# Neurospora crassa Casein kinase II subunit beta-1 (ckb-1)

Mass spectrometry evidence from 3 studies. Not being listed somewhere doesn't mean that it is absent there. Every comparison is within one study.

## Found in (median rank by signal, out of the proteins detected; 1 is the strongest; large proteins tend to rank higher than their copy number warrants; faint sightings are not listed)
- cultured cells — no. 1400 of 3200 (2 studies, 980 to 1700)
- conidia — no. 1500 of 3600 (1 study)
- mycelium — no. 1600 of 3600 (1 study)